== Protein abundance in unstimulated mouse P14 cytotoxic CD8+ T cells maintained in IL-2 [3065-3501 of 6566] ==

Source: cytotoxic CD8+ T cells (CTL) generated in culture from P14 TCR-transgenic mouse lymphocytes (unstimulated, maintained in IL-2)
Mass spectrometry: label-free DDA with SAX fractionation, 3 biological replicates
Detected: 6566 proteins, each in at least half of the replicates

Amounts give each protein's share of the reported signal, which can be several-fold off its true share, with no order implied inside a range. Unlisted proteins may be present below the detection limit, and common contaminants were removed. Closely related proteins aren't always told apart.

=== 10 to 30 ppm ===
Gene,Name
Abcb1b,ATP-dependent translocase ABCB1
Abraxas2,BRISC complex subunit Abraxas 2
Acot2/Acot1,"Acyl-coenzyme A thioesterase 2, mitochondrial"
Acot9,"Acyl-coenzyme A thioesterase 9, mitochondrial"
Acp6,Lysophosphatidic acid phosphatase type 6
Acsf3,"Malonate--CoA ligase ACSF3, mitochondrial"
Acsl3,Fatty acid CoA ligase Acsl3
Acss2,"Acetyl-coenzyme A synthetase, cytoplasmic"
Actr5,Actin-related protein 5
Ahcyl1,S-adenosylhomocysteine hydrolase-like protein 1
Aim2,Interferon-inducible protein AIM2
Ak4,"Adenylate kinase 4, mitochondrial"
Akr1b10,aldose reductase
Aldh16a1,Aldehyde dehydrogenase family 16 member A1
Alg2,"Alpha-1,3/1,6-mannosyltransferase ALG2"
Ambra1,Activating molecule in BECN1-regulated autophagy protein 1
Anapc4,Anaphase-promoting complex subunit 4
Angel2,Protein angel homolog 2
Ankrd28,Serine/threonine-protein phosphatase 6 regulatory ankyrin repeat subunit A
Ano10,Anoctamin-10
Ap1s1,AP-1 complex subunit sigma-1A
Ap3s1,AP-3 complex subunit sigma-1
Arfgap3,ADP-ribosylation factor GTPase-activating protein 3
Arglu1,Arginine and glutamate-rich protein 1
Arhgap11a,Rho GTPase-activating protein 11A
Arhgap9,ArhGAP9
Arid2,AT-rich interactive domain-containing protein 2
Arl2,ADP-ribosylation factor-like protein 2
Armc8,Armadillo repeat-containing protein 8
Armt1,Damage-control phosphatase ARMT1
Ascc3,Activating signal cointegrator 1 complex subunit 3
Atg3,Ubiquitin-like-conjugating enzyme ATG3
Atg4b,Cysteine protease ATG4B
Atg5,Autophagy protein 5
Atg7,Ubiquitin-like modifier-activating enzyme ATG7
Atp6v0a2,V-type proton ATPase 116 kDa subunit a 2
Aurkb,Aurora kinase B
Bag2,BAG family molecular chaperone regulator 2
Bag5,BAG family molecular chaperone regulator 5
Bccip,BRCA2 and CDKN1A-interacting protein
Bckdk,Branched-chain alpha-ketoacid dehydrogenase kinase
Bcl10,B-cell lymphoma/leukemia 10
Brd7,Bromodomain-containing protein 7
Brox,BRO1 domain-containing protein BROX
Cactin,Splicing factor Cactin
Casp2,Caspase-2
Ccdc102a,Coiled-coil domain-containing protein 102A
Ccdc50,Coiled-coil domain-containing protein 50
Ccdc93,Coiled-coil domain-containing protein 93
Ccm2,Cerebral cavernous malformations protein 2 homolog
Ccnb1,G2/mitotic-specific cyclin-B1
Ccnk,Cyclin-K
Cd226,CD226 antigen
Cd2ap,CD2-associated protein
Cd69,Early activation antigen CD69
Cd8a,T-cell surface glycoprotein CD8 alpha chain
Cdkn2aip,CDKN2A-interacting protein
Cdkn2d,Cyclin-dependent kinase 4 inhibitor D
Celf1,CUGBP Elav-like family member 1
Cep170,Centrosomal protein of 170 kDa
Cep83,Centrosomal protein of 83 kDa
Cers2,Ceramide synthase 2
Cers5,Ceramide synthase 5
Cetn3,Centrin-3
Chchd4,Mitochondrial intermembrane space import and assembly protein 40
Chd2,Chromodomain-helicase-DNA-binding protein 2
Chd8,Chromodomain-helicase-DNA-binding protein 8
Chek1,Serine/threonine-protein kinase Chk1
Clec2d,C-type lectin domain family 2 member D
Clpb,Mitochondrial disaggregase
Cmc1,COX assembly mitochondrial protein homolog
Cmip,C-Maf-inducing protein
Cnot2,CCR4-NOT transcription complex subunit 2
Cnot4,CCR4-NOT transcription complex subunit 4
Coa7,Cytochrome c oxidase assembly factor 7
Cog1,Conserved oligomeric Golgi complex subunit 1
Commd8,COMM domain-containing protein 8
Commd9,COMM domain-containing protein 9
Comtd1,Catechol O-methyltransferase domain-containing protein 1
Cops7b,COP9 signalosome complex subunit 7b
Cox7c,"Cytochrome c oxidase subunit 7C, mitochondrial"
Cpt1a,"Carnitine O-palmitoyltransferase 1, liver isoform"
Cpt2,"Carnitine O-palmitoyltransferase 2, mitochondrial"
Crmp1,Dihydropyrimidinase-related protein 1
Cryzl1,Quinone oxidoreductase-like protein 1
Cst7,Cystatin-F
Ctu2,Cytoplasmic tRNA 2-thiolation protein 2
Cyld,Ubiquitin carboxyl-terminal hydrolase CYLD
Dap,Death-associated protein 1
Daxx,Death domain-associated protein 6
Dctn6,Dynactin subunit 6
Dcun1d3,DCN1-like protein 3
Ddx28,Probable ATP-dependent RNA helicase DDX28
Ddx41,Probable ATP-dependent RNA helicase DDX41
Decr1,"2,4-dienoyl-CoA reductase [(3E)-enoyl-CoA-producing], mitochondrial"
Dennd11,DENN domain-containing protein 11
Dennd4a,DENN domain containing 4A
Dennd4b,DENN domain-containing protein 4B
Dhx37,DEAH (Asp-Glu-Ala-His) box polypeptide 37
Dnaaf10,Dynein axonemal assembly factor 10
Dnaaf5,Dynein axonemal assembly factor 5
Dnaja3,"DnaJ homolog subfamily A member 3, mitochondrial"
Dnajc1,DnaJ homolog subfamily C member 1
Dnajc5,DnaJ homolog subfamily C member 5
Dnm3,Dynamin-3
Dok1,Docking protein 1
Dph2,2-(3-amino-3-carboxypropyl)histidine synthase subunit 2
Dync1li2,Cytoplasmic dynein 1 light intermediate chain 2
E2f8,Transcription factor E2F8
Eci2,Enoyl-CoA delta isomerase 2
Eif4a2,Eukaryotic initiation factor 4A-II
Eif4ebp2,Eukaryotic translation initiation factor 4E-binding protein 2
Eipr1,EARP and GARP complex-interacting protein 1
Elf1,ETS-related transcription factor Elf-1
Elp3,Elongator complex protein 3
Emc2,ER membrane protein complex subunit 2
Emc3,ER membrane protein complex subunit 3
Emc7,Endoplasmic reticulum membrane protein complex subunit 7
Emilin2,EMILIN-2
Eml3,Echinoderm microtubule-associated protein-like 3
Endod1,Endonuclease domain-containing 1 protein
Eno3,Beta-enolase
Entpd5,Ectonucleoside triphosphate diphosphohydrolase 5
Epsti1,Epithelial-stromal interaction protein 1
Ercc6l,DNA excision repair protein ERCC-6-like
Erlin2,Erlin-2
Exoc1,Exocyst complex component 1
Exoc7,Exocyst complex component 7
Faah,Fatty-acid amide hydrolase 1
Faim,Fas apoptotic inhibitory molecule 1
Fam136a,Protein FAM136A
FAM186A,Protein FAM186A
Fam76b,Protein FAM76B
Fbxl8,F-box/LRR-repeat protein 8
Fbxo6,F-box only protein 6
Fhl2,Four and a half LIM domains protein 2
Fhl3,Four and a half LIM domains protein 3
Fnta,Protein farnesyltransferase/geranylgeranyltransferase type-1 subunit alpha
Focad,Focadhesin
Fto,Alpha-ketoglutarate-dependent dioxygenase FTO
Fxn,"Frataxin, mitochondrial"
G6pc3,Glucose-6-phosphatase 3
Gem,GTP-binding protein GEM
Gemin2,Gem-associated protein 2
Gfm2,"Ribosome-releasing factor 2, mitochondrial"
Ggct,Gamma-glutamylcyclotransferase
Gid8,Glucose-induced degradation protein 8 homolog
Gins4,DNA replication complex GINS protein SLD5
Gk,Glycerol kinase
Glrx5,"Glutaredoxin-related protein 5, mitochondrial"
Gmpr2,GMP reductase 2
Gnaq,Guanine nucleotide-binding protein G(q) subunit alpha
Golga4,Golgin subfamily A member 4
Golga7,Golgin subfamily A member 7
Golim4,Golgi integral membrane protein 4
Grn,Progranulin
Gstt2,Glutathione S-transferase theta-2
Gtf3c1,General transcription factor 3C polypeptide 1
Gtse1,G2 and S phase-expressed protein 1
Guk1,Guanylate kinase
H6pd,GDH/6PGL endoplasmic bifunctional protein
Haus5,HAUS augmin-like complex subunit 5
Hdac4,Histone deacetylase 4
Hdac7,Histone deacetylase 7
Helz,Probable helicase with zinc finger domain
Hgs,Hepatocyte growth factor-regulated tyrosine kinase substrate
Hibadh,"3-hydroxyisobutyrate dehydrogenase, mitochondrial"
Higd1a,"HIG1 domain family member 1A, mitochondrial"
Hint2,Adenosine 5'-monophosphoramidase HINT2
Hmmr,Hyaluronan mediated motility receptor
Hook3,Protein Hook homolog 3
Hspa4l,Heat shock 70 kDa protein 4L
Htra2,"Serine protease HTRA2, mitochondrial"
Hycc1,Hyccin
Icos,Inducible T-cell costimulator
Igfbp4,Insulin-like growth factor-binding protein 4
Ikbkb,Inhibitor of nuclear factor kappa-B kinase subunit beta
Ikbkg,NF-kappa-B essential modulator
Il18r1,Interleukin-18 receptor 1
Il2rb,Interleukin-2 receptor subunit beta
Imp4,U3 small nucleolar ribonucleoprotein protein IMP4
Inf2,Inverted formin-2
Ints14,Integrator complex subunit 14
Ipo8,Importin-8
Irak4,Interleukin-1 receptor-associated kinase 4
Irf8,Interferon regulatory factor 8
Isca2,"Iron-sulfur cluster assembly 2 homolog, mitochondrial"
Isg20l2,Interferon-stimulated 20 kDa exonuclease-like 2
Itga4,Integrin alpha-4
Itpk1,Inositol-tetrakisphosphate 1-kinase
Itpr1,"Inositol 1,4,5-trisphosphate-gated calcium channel ITPR1"
Itpr2,"Inositol 1,4,5-trisphosphate-gated calcium channel ITPR2"
Itsn1,Intersectin-1
Ivns1abp,Influenza virus NS1A-binding protein homolog
Iws1,Protein IWS1 homolog
Kctd5,BTB/POZ domain-containing protein KCTD5
Kidins220,Kinase D-interacting substrate of 220 kDa
Kif14,Kinesin-like protein KIF14
Kif20b,Kinesin-like protein KIF20B
Kif23,Kinesin-like protein KIF23
Kin,DNA/RNA-binding protein KIN17
Kmt2a,Histone-lysine N-methyltransferase 2A
Kmt2d,Histone-lysine N-methyltransferase 2D
Lancl1,Glutathione S-transferase LANCL1
Lancl2,LanC-like protein 2
Lin7c,Protein lin-7 homolog C
Llph,Protein LLP homolog
Lrrc57,Leucine-rich repeat-containing protein 57
Map2k3,Dual specificity mitogen-activated protein kinase kinase 3
Mcl1,Induced myeloid leukemia cell differentiation protein Mcl-1 homolog
Mcm3ap,Germinal-center associated nuclear protein
Mdp1,Magnesium-dependent phosphatase 1
Med17,Mediator of RNA polymerase II transcription subunit 17
Mepce,7SK snRNA methylphosphate capping enzyme
Mettl1,tRNA (guanine-N(7)-)-methyltransferase
Mettl13,eEF1A lysine and N-terminal methyltransferase
Mettl16,RNA N(6)-adenosine-methyltransferase METTL16
Mettl3,N(6)-adenosine-methyltransferase catalytic subunit METTL3
Mgat1,"Alpha-1,3-mannosyl-glycoprotein 2-beta-N-acetylglucosaminyltransferase"
Mgat2,"Alpha-1,6-mannosyl-glycoprotein 2-beta-N-acetylglucosaminyltransferase"
Micos13,MICOS complex subunit MIC13
Mideas,Mitotic deacetylase associated SANT domain protein
Mier1,Mesoderm induction early response protein 1
Mitd1,MIT domain-containing protein 1
Mrfap1,MORF4 family-associated protein 1
Mrpl14,Large ribosomal subunit protein uL14m
Mrpl2,Large ribosomal subunit protein uL2m
Mrpl22,Large ribosomal subunit protein uL22m
Mrpl41,Large ribosomal subunit protein mL41
Mrpl46,Large ribosomal subunit protein mL46
Mrpl49,Large ribosomal subunit protein mL49
Mrpl9,Large ribosomal subunit protein bL9m
Mrps18b,Small ribosomal subunit protein mS40
Mrps2,Small ribosomal subunit protein uS2m
Mrps26,Small ribosomal subunit protein mS26
Mrps28,Small ribosomal subunit protein bS1m
Mrps35,Small ribosomal subunit protein mS35
Mrps5,Small ribosomal subunit protein uS5m
Naa11,N-alpha-acetyltransferase 11
Naa16,"N-alpha-acetyltransferase 16, NatA auxiliary subunit"
Naa38,"N-alpha-acetyltransferase 38, NatC auxiliary subunit"
Naglu,Alpha-N-acetylglucosaminidase
Nat2,Arylamine N-acetyltransferase 2
Nceh1,Neutral cholesterol ester hydrolase 1
Ncf4,Neutrophil cytosol factor 4
Ncoa3,Nuclear receptor coactivator 3
Ncoa6,Nuclear receptor coactivator 6
Ndrg2,Protein NDRG2
Ndrg3,Protein NDRG3
Ndufa2,NADH dehydrogenase [ubiquinone] 1 alpha subcomplex subunit 2
Ndufa4,Cytochrome c oxidase subunit NDUFA4
Ndufaf2,NADH dehydrogenase [ubiquinone] 1 alpha subcomplex assembly factor 2
Ndufb3,NADH dehydrogenase [ubiquinone] 1 beta subcomplex subunit 3
Nelfcd,Negative elongation factor D
Nfkbib,NF-kappa-B inhibitor beta
Nif3l1,NIF3-like protein 1
Nit1,Deaminated glutathione amidase
Nlrc5,Protein NLRC5
Noc3l,Nucleolar complex protein 3 homolog
Notch2,Neurogenic locus notch homolog protein 2
Nqo2,Ribosyldihydronicotinamide dehydrogenase [quinone]
Nucks1,Nuclear ubiquitous casein and cyclin-dependent kinase substrate 1
Nudt16l1,Tudor-interacting repair regulator protein
Nudt9,"ADP-ribose pyrophosphatase, mitochondrial"
Obi1,ORC ubiquitin ligase 1
Orc4,Origin recognition complex subunit 4
P10404,MLV-related proviral Env polyprotein
Pacs1,Phosphofurin acidic cluster sorting protein 1
Paip1,Polyadenylate-binding protein-interacting protein 1
Parp3,Protein mono-ADP-ribosyltransferase PARP3
Pcid2,PCI domain-containing protein 2
Pdhx,"Pyruvate dehydrogenase protein X component, mitochondrial"
Phf20l1,PHD finger protein 20-like protein 1
Pigt,GPI-anchor transamidase component PIGT
Pkn2,Serine/threonine-protein kinase N2
Plbd2,Putative phospholipase B-like 2
Plgrkt,Plasminogen receptor (KT)
Plp2,Proteolipid protein 2
Pogz,Pogo transposable element with ZNF domain
Pole4,DNA polymerase epsilon subunit 4
Polr1f,DNA-directed RNA polymerase I subunit RPA43
Polr1g,DNA-directed RNA polymerase I subunit RPA34
Polr2h,"DNA-directed RNA polymerases I, II, and III subunit RPABC3"
Polr3a,DNA-directed RNA polymerase
Pom121,Nuclear envelope pore membrane protein POM 121
Pomp,Proteasome maturation protein
Pon2,Serum paraoxonase/arylesterase 2
Ppfia1,Ppfia1 protein
Ppil3,Peptidyl-prolyl cis-trans isomerase-like 3
Ppp1r12c,Protein phosphatase 1 regulatory subunit 12C
Ppp1r2,Protein phosphatase inhibitor 2
Ppwd1,Peptidylprolyl isomerase domain and WD repeat-containing protein 1
Pqbp1,Polyglutamine-binding protein 1
Prkab1,5'-AMP-activated protein kinase subunit beta-1
Prkcd,Protein kinase C delta type
Prkch,Protein kinase C eta type
Psmd10,26S proteasome non-ATPase regulatory subunit 10
Psmg4,Proteasome assembly chaperone 4
Ptpn11,Tyrosine-protein phosphatase non-receptor type 11
Ptpn22,Tyrosine-protein phosphatase non-receptor type 22
Racgap1,Rac GTPase-activating protein 1
Ralgapb,Ral GTPase-activating protein subunit beta
Rars2,"Probable arginine--tRNA ligase, mitochondrial"
Rbl1,Retinoblastoma-like protein 1
Rbm5,RNA-binding protein 5
Rcn1,Reticulocalbin-1
Rcn3,Reticulocalbin-3
Recql,ATP-dependent DNA helicase Q1
Rfk,Riboflavin kinase
Rin3,Ras and Rab interactor 3
Riox1,Ribosomal oxygenase 1
Rlim,E3 ubiquitin-protein ligase RLIM
Rmdn3,Regulator of microtubule dynamics protein 3
Rpap1,RNA polymerase II-associated protein 1
Rragc,Ras-related GTP-binding protein C
Runx2,Runt-related transcription factor 2
Rusc1,AP-4 complex accessory subunit RUSC1
Rwdd4,RWD domain-containing protein 4
Sap30bp,SAP30-binding protein
Scfd2,Sec1 family domain-containing protein 2
Sco2,"Protein SCO2 homolog, mitochondrial"
Sdad1,Protein SDA1 homolog
Sdr39u1,Epimerase family protein SDR39U1
Sec61g,Protein transport protein Sec61 subunit gamma
Selenof,Selenoprotein F
Selenok,Selenoprotein K
Senp3,Sentrin-specific protease 3
Setd1a,Histone-lysine N-methyltransferase SETD1A
Setd7,Histone-lysine N-methyltransferase SETD7
Sfswap,"Splicing factor, suppressor of white-apricot homolog"
Sgpl1,Sphingosine-1-phosphate lyase 1
Sharpin,Sharpin
Sil1,Nucleotide exchange factor SIL1
Sit1,Signaling threshold-regulating transmembrane adapter 1
Slain2,SLAIN motif-containing protein 2
Slc25a1,"Tricarboxylate transport protein, mitochondrial"
Slc25a22,Mitochondrial glutamate carrier 1
Slx9,Ribosome biogenesis protein SLX9 homolog
Smap,Small acidic protein
Smc6,Structural maintenance of chromosomes protein 6
Smg8,Nonsense-mediated mRNA decay factor SMG8
Snx12,Sorting nexin-12
Snx17,Sorting nexin-17
Spag7,Sperm-associated antigen 7
Spast,Spastin
Spen,Msx2-interacting protein
Sphk2,Sphingosine kinase 2
Srbd1,S1 RNA-binding domain-containing protein 1
Srcap,Snf2-related CREBBP activator protein
Ssna1,Microtubule nucleation factor SSNA1
Stag1,Cohesin subunit SA-1
Stard4,StAR-related lipid transfer protein 4
Stau1,Double-stranded RNA-binding protein Staufen homolog 1
Strn4,Striatin-4
Stx5,Syntaxin-5
Sumf2,Inactive C-alpha-formylglycine-generating enzyme 2
Sun1,SUN domain-containing protein 1
Suox,"Sulfite oxidase, mitochondrial"
Surf4,Surfeit locus protein 4
Syap1,Synapse-associated protein 1
Tapbpl,Tapasin-related protein
Tapt1,Transmembrane anterior posterior transformation protein 1
Tbc1d9b,TBC1 domain family member 9B
Tcf25,Ribosome quality control complex subunit TCF25
Tdrd3,Tudor domain-containing protein 3
Tecr,Very-long-chain enoyl-CoA reductase
Terf2ip,Telomeric repeat-binding factor 2-interacting protein 1
Tfdp1,Transcription factor Dp-1
Thada,tRNA (32-2'-O)-methyltransferase regulator THADA
Thyn1,Thymocyte nuclear protein 1
Timm17a,Mitochondrial import inner membrane translocase subunit Tim17-A
Tmed3,Transmembrane emp24 domain-containing protein 3
Tmed5,Transmembrane emp24 domain-containing protein 5
Tmem209,Transmembrane protein 209
Tmf1,TATA element modulatory factor
Tp53rkb,EKC/KEOPS complex subunit Tp53rkb
Tprg1l,Tumor protein p63-regulated gene 1-like protein
Tprkb,EKC/KEOPS complex subunit Tprkb
Traf6,TNF receptor-associated factor 6
Trappc12,Trafficking protein particle complex subunit 12
Trappc5,Trafficking protein particle complex subunit 5
Trim21,E3 ubiquitin-protein ligase TRIM21
Trim32,E3 ubiquitin-protein ligase TRIM32
Trim33,E3 ubiquitin-protein ligase TRIM33
Trmt1,tRNA (guanine(26)-N(2))-dimethyltransferase
Trmt10c,tRNA methyltransferase 10 homolog C
Ttc27,Tetratricopeptide repeat protein 27
Ttc4,Tetratricopeptide repeat protein 4
Ttc5,Tetratricopeptide repeat protein 5
Tubb4a,Tubulin beta-4A chain
Tubgcp2,Gamma-tubulin complex component 2
Tubgcp3,Gamma-tubulin complex component 3
Tut7,Terminal uridylyltransferase 7
Uap1,UDP-N-acetylhexosamine pyrophosphorylase
Uap1l1,UDP-N-acetylhexosamine pyrophosphorylase-like protein 1
Ubac2,Ubiquitin-associated domain-containing protein 2
Ube2v2,Ubiquitin-conjugating enzyme E2 variant 2
Ube3b,Ubiquitin-protein ligase E3B
Ubl7,Ubiquitin-like protein 7
Ubr2,E3 ubiquitin-protein ligase UBR2
Uimc1,BRCA1-A complex subunit RAP80
Unc119,Protein unc-119 homolog A
Upf2,Regulator of nonsense transcripts 2
Uqcrq,Cytochrome b-c1 complex subunit 8
Urb2,URB2 ribosome biogenesis 2 homolog (S. cerevisiae)
Vamp7,Vesicle-associated membrane protein 7
Vipas39,Spermatogenesis-defective protein 39 homolog
Vps13a,Intermembrane lipid transfer protein VPS13A
Vps16,Vacuolar protein sorting-associated protein 16 homolog
Vps18,Vacuolar protein sorting-associated protein 18 homolog
Vps26c,Vacuolar protein sorting-associated protein 26C
Vrk2,Serine/threonine-protein kinase VRK2
Washc4,WASH complex subunit 4
Wdr48,WD repeat-containing protein 48
Wdr73,Integrator complex assembly factor WDR73
Wdr89,WD repeat-containing protein 89
Wiz,Protein Wiz
Wrnip1,ATPase WRNIP1
Xpo4,Exportin-4
Xrcc1,DNA repair protein XRCC1
Yars2,"Tyrosine--tRNA ligase, mitochondrial"
Yipf4,Protein YIPF4
Ythdc1,YTH domain-containing protein 1
Ythdf1,YTH domain-containing family protein 1
Ythdf3,YTH domain-containing family protein 3
Zc3h13,Zinc finger CCCH domain-containing protein 13
Zc3h14,Zinc finger CCCH domain-containing protein 14
Zc3h7a,Zinc finger CCCH type containing 7 A
Zc3h7b,Zinc finger CCCH type containing 7B
Zfpl1,Zinc finger protein-like 1
Znf148,Zinc finger protein 148
Znf330,Zinc finger protein 330
Znf512,Zinc finger protein 512
Znf592,Zinc finger protein 592
Znf800,Zinc finger protein 800
Zng1,Zinc-regulated GTPase metalloprotein activator 1
Zwint,Outer kinetochore KNL1 complex subunit ZWINT